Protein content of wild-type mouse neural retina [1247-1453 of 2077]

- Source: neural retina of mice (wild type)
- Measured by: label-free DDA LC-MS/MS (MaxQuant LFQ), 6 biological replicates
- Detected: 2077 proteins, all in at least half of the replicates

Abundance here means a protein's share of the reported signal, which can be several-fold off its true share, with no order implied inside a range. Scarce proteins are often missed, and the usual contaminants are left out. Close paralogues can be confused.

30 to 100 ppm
symbol	description
Aarsd1	Alanyl-tRNA editing protein Aarsd1
Abcf1	ATP-binding cassette sub-family F member 1
Abhd10	Palmitoyl-protein thioesterase ABHD10, mitochondrial
Abhd14b	Putative protein-lysine deacylase ABHD14B
Acadl	Long-chain specific acyl-CoA dehydrogenase, mitochondrial
Acadvl	Very long-chain specific acyl-CoA dehydrogenase, mitochondrial
Adprs	ADP-ribosylhydrolase ARH3
Adrm1	Proteasomal ubiquitin receptor ADRM1
Afg3l2	Mitochondrial inner membrane m-AAA protease component AFG3L2
Aip	AH receptor-interacting protein
Alad	Delta-aminolevulinic acid dehydratase
Amer2	APC membrane recruitment protein 2
Ap3m2	AP-3 complex subunit mu-2
Apoo	MICOS complex subunit Mic26
Apool	MICOS complex subunit Mic27
Aqp4	Aquaporin-4
Arl6ip5	PRA1 family protein 3
Arl8b	ADP-ribosylation factor-like protein 8B
Asl	Argininosuccinate lyase
Atad1	Outer mitochondrial transmembrane helix translocase
Atp6ap1	V-type proton ATPase subunit S1
Bbs2	BBSome complex member BBS2
Bcap31	B-cell receptor-associated protein 31
Btf3l4	Transcription factor BTF3 homolog 4
Cacna2d2	Voltage-dependent calcium channel subunit alpha-2/delta-2
Caskin1	Caskin-1
Cbx5	Chromobox protein homolog 5
Cd81	CD81 antigen
Cdkn2aip	CDKN2A-interacting protein
Clic1	Chloride intracellular channel protein 1
Cope	Coatomer subunit epsilon
Copz1	Coatomer subunit zeta-1
Cpne6	Copine-6
Cpsf7	Cleavage and polyadenylation specificity factor subunit 7
Cspg5	Chondroitin sulfate proteoglycan 5
Ctcf	Transcriptional repressor CTCF
Ctnna2	Catenin alpha-2
Cttn	Src substrate cortactin
Cyb5a	Cytochrome b5
Dbnl	Drebrin-like protein
Dcakd	Dephospho-CoA kinase domain-containing protein
Dctn4	Dynactin subunit 4
Ddi2	Protein DDI1 homolog 2
Decr1	2,4-dienoyl-CoA reductase [(3E)-enoyl-CoA-producing], mitochondrial
Dgke	Diacylglycerol kinase epsilon
Dhrs1	Dehydrogenase/reductase SDR family member 1
Diras2	GTP-binding protein Di-Ras2
Dlg1	Disks large homolog 1
Dnajb11	DnaJ homolog subfamily B member 11
Ehd3	EH domain-containing protein 3
Eif1a	Eukaryotic translation initiation factor 1A
Eif3d	Eukaryotic translation initiation factor 3 subunit D
Eif3g	Eukaryotic translation initiation factor 3 subunit G
Eif3l	Eukaryotic translation initiation factor 3 subunit L
Eif4e	Eukaryotic translation initiation factor 4E
Eif4g2	Eukaryotic translation initiation factor 4 gamma 2
Eif6	Eukaryotic translation initiation factor 6
Elavl3	ELAV-like protein 3
Emc8	ER membrane protein complex subunit 8
Epn1	Epsin-1
Ergic1	Endoplasmic reticulum-Golgi intermediate compartment protein 1
Erp29	Endoplasmic reticulum resident protein 29
Faf2	FAS-associated factor 2
Fen1	Flap endonuclease 1
Fxr1	RNA-binding protein FXR1
Gpx1	Glutathione peroxidase 1
Gspt1	Eukaryotic peptide chain release factor GTP-binding subunit ERF3A
Gstm5	Glutathione S-transferase Mu 5
Gtf2f2	General transcription factor IIF subunit 2
Guca1a	Guanylyl cyclase-activating protein 1
Hadh	Hydroxyacyl-coenzyme A dehydrogenase, mitochondrial
Hdgfl2	Hepatoma-derived growth factor-related protein 2
Hgs	Hepatocyte growth factor-regulated tyrosine kinase substrate
Hsd17b4	Peroxisomal multifunctional enzyme type 2
Huwe1	E3 ubiquitin-protein ligase HUWE1
Ivd	Isovaleryl-CoA dehydrogenase, mitochondrial
Kif21a	Kinesin-like protein KIF21A
Kif5c	Kinesin heavy chain isoform 5C
Kpna2	Importin subunit alpha-1
Kras	GTPase KRas
Lancl1	Glutathione S-transferase LANCL1
Lars1	Leucine--tRNA ligase, cytoplasmic
Lrp1	Prolow-density lipoprotein receptor-related protein 1
Lztfl1	Leucine zipper transcription factor-like protein 1
Mapk3	Mitogen-activated protein kinase 3
Mat2b	Methionine adenosyltransferase 2 subunit beta
Mfge8	Lactadherin
Mocs3	Adenylyltransferase and sulfurtransferase MOCS3
Mpst	3-mercaptopyruvate sulfurtransferase
Mthfd1	C-1-tetrahydrofolate synthase, cytoplasmic
Mtrex	Exosome RNA helicase MTR4
Mtx2	Metaxin-2
Nampt	Nicotinamide phosphoribosyltransferase
Nans	N-acetylneuraminate-9-phosphate synthase
Ncdn	Neurochondrin
Necap1	Adaptin ear-binding coat-associated protein 1
Nectin1	Nectin-1
Nif3l1	NIF3-like protein 1
Nipsnap1	Protein NipSnap homolog 1
Nmt1	Glycylpeptide N-tetradecanoyltransferase 1
Nol3	Nucleolar protein 3
Npl	N-acetylneuraminate lyase
Nt5c	5'(3')-deoxyribonucleotidase, cytosolic type
Nudt4	Diphosphoinositol polyphosphate phosphohydrolase 2
Nup93	Nuclear pore complex protein Nup93
Oplah	5-oxoprolinase
Pcbp4	Poly(rC)-binding protein 4
Pcmtd2	Protein-L-isoaspartate O-methyltransferase domain-containing protein 2
Pdap1	28 kDa heat- and acid-stable phosphoprotein
Pdcd5	Programmed cell death protein 5
Pde6c	Cone cGMP-specific 3',5'-cyclic phosphodiesterase subunit alpha'
Pdlim5	PDZ and LIM domain protein 5
Pfkfb2	6-phosphofructo-2-kinase/fructose-2,6-bisphosphatase 2
Phf5a	PHD finger-like domain-containing protein 5A
Picalm	Phosphatidylinositol-binding clathrin assembly protein
Pip4k2b	Phosphatidylinositol 5-phosphate 4-kinase type-2 beta
Ppm1h	Protein phosphatase 1H
Ppp3cb	Serine/threonine-protein phosphatase 2B catalytic subunit beta isoform
Ppp3r1	Calcineurin subunit B type 1
Prepl	Prolyl endopeptidase-like
Prnp	Major prion protein
Prpf4	U4/U6 small nuclear ribonucleoprotein Prp4
Psph	Phosphoserine phosphatase
Ptpn11	Tyrosine-protein phosphatase non-receptor type 11
Ptprz1	Receptor-type tyrosine-protein phosphatase zeta
Rab5b	Ras-related protein Rab-5B
Rad21	Double-strand-break repair protein rad21 homolog
Ranbp2	E3 SUMO-protein ligase RanBP2
Rangap1	Ran GTPase-activating protein 1
Rcc1	Regulator of chromosome condensation
Rida	2-iminobutanoate/2-iminopropanoate deaminase
Rpa1	Replication protein A 70 kDa DNA-binding subunit
Rpl19	Large ribosomal subunit protein eL19
Rps17	Small ribosomal subunit protein eS17
Sacm1l	Phosphatidylinositol-3-phosphatase SAC1
Sart1	U4/U6.U5 tri-snRNP-associated protein 1
Sec13	Protein SEC13 homolog
Sec14l2	SEC14-like protein 2
Sephs1	Selenide, water dikinase 1
Sh3glb2	Endophilin-B2
Shmt2	Serine hydroxymethyltransferase, mitochondrial
Sirpa	Tyrosine-protein phosphatase non-receptor type substrate 1
Smarca4	SWI/SNF-related matrix-associated actin-dependent regulator of chromatin subfamily A member 4
Snrpe	Small nuclear ribonucleoprotein E
Snw1	SNW domain-containing protein 1
Srp54	Signal recognition particle subunit SRP54
Srp68	Signal recognition particle subunit SRP68
Srprb	Signal recognition particle receptor subunit beta
Srrm1	Serine/arginine repetitive matrix protein 1
Stoml2	Stomatin-like protein 2, mitochondrial
Supt16h	FACT complex subunit SPT16
Tecpr1	Tectonin beta-propeller repeat-containing protein 1
Tmx3	Protein disulfide-isomerase TMX3
Tom1l2	TOM1-like protein 2
Tomm40	Mitochondrial import receptor subunit TOM40 homolog
Tpm4	Tropomyosin alpha-4 chain
Trappc3	Trafficking protein particle complex subunit 3
Ubxn7	UBX domain-containing protein 7
Uchl5	Ubiquitin carboxyl-terminal hydrolase isozyme L5
Ugp2	UTP--glucose-1-phosphate uridylyltransferase
Vcl	Vinculin
Wdr77	Methylosome protein WDR77
Xpnpep1	Xaa-Pro aminopeptidase 1
Xrn2	5'-3' exoribonuclease 2
Zranb2	Zinc finger Ran-binding domain-containing protein 2

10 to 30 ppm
gene	name
Abhd12	Lysophosphatidylserine lipase ABHD12
Ak3	GTP:AMP phosphotransferase AK3, mitochondrial
Anxa7	Annexin A7
Arfgap1	ADP-ribosylation factor GTPase-activating protein 1
Arr3	Arrestin-C
Cask	Peripheral plasma membrane protein CASK
Cops7a	COP9 signalosome complex subunit 7a
Csde1	Cold shock domain-containing protein E1
Cyrib	CYFIP-related Rac1 interactor B
Ephx2	Bifunctional epoxide hydrolase 2
Gad1	Glutamate decarboxylase 1
Gfus	GDP-L-fucose synthase
Hcn1	Potassium/sodium hyperpolarization-activated cyclic nucleotide-gated channel 1
Icmt	Protein-S-isoprenylcysteine O-methyltransferase
Kif1a	Kinesin-like protein KIF1A
Lrrc47	Leucine-rich repeat-containing protein 47
Lyar	Cell growth-regulating nucleolar protein
Map7	Ensconsin
Mpi	Mannose-6-phosphate isomerase
Myh14	Myosin-14
Ncln	BOS complex subunit NCLN
Ncoa5	Nuclear receptor coactivator 5
Ndufa11	NADH dehydrogenase [ubiquinone] 1 alpha subcomplex subunit 11
Nit2	Omega-amidase NIT2
Ogt	UDP-N-acetylglucosamine--peptide N-acetylglucosaminyltransferase 110 kDa subunit
Pcif1	mRNA (2'-O-methyladenosine-N(6)-)-methyltransferase
Ppm1g	Protein phosphatase 1G
Ppp1r8	Nuclear inhibitor of protein phosphatase 1
Prpf31	U4/U6 small nuclear ribonucleoprotein Prp31
Psmd12	26S proteasome non-ATPase regulatory subunit 12
Qars1	Glutamine--tRNA ligase
Rad23b	UV excision repair protein RAD23 homolog B
Rgs6	Regulator of G-protein signaling 6
Rmdn3	Regulator of microtubule dynamics protein 3
Sap18	Histone deacetylase complex subunit SAP18
Sf3b6	Splicing factor 3B subunit 6
Son	Protein SON
Sptb	Spectrin beta chain, erythrocytic
Stx12	Syntaxin-12
Tjp1	Tight junction protein 1
Tnfaip3	Tumor necrosis factor alpha-induced protein 3
Ube2d3	Ubiquitin-conjugating enzyme E2 D3